**Small ribosomal subunit protein uS9y (RPS16B), Arabidopsis thaliana [Q9M8X9]**

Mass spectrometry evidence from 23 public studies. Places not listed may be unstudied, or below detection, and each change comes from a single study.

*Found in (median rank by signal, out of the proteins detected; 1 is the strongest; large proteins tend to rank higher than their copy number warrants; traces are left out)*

root  #82 of 6600 (5 studies, 47 to 190)
rosette  #81 of 4600 (2 studies, 61 to 100)
shoot  #160 of 5200 (4 studies, 38 to 300)
seed  #260 of 7800 (1 study)
whole plant  #280 of 7700 (2 studies, 210 to 350)
seedling  #750 of 5700 (6 studies, 59 to 3500)
cell suspension culture  #1400 of 4800 (1 study)
cultured cells  #1500 of 3500 (3 studies, 290 to 1700)

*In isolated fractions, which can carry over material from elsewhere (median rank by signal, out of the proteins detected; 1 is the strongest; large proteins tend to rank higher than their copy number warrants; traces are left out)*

seed, monosomes  #51 of 6300 (1 study)
seed, polysomes  #190 of 5300 (1 study)
leaf, membranes  #690 of 2600 (1 study)

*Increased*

48 h phosphate resupply vs continued phosphate starvation — shoots of Arabidopsis thaliana seedlings — 2× (n=4)

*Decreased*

Cvi-0 vs Col-0, imbibed seeds, monosomal fraction — seeds of Arabidopsis thaliana accession Cvi-0 vs seeds of Arabidopsis thaliana accession Col-0 — 3.7× (n=3)
nitrogen starvation vs control with nitrogen, in atg5 knockout — Arabidopsis thaliana plants — 1.7× (n=4)

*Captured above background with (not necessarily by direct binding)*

YFP-RH3 pull-down vs untransformed control, Pst DC3000 hrcC- inoculated — anti-GFP pull-downs from leaves of adult Arabidopsis thaliana plants inoculated with Pseudomonas syringae pv. tomato DC3000 hrcC- — 6× (n=3)
YFP-RH3 pull-down vs untransformed control, Pst DC3000 (HopZ1a) inoculated — anti-GFP pull-downs from leaves of adult Arabidopsis thaliana plants inoculated with Pseudomonas syringae pv. tomato DC3000 (HopZ1a) — 3.8× (n=3)
RPL18 pull-down vs Col-0 control — immunoprecipitates from total extracts of Arabidopsis thaliana seedlings — quantified only in RPL18 IP (n=2)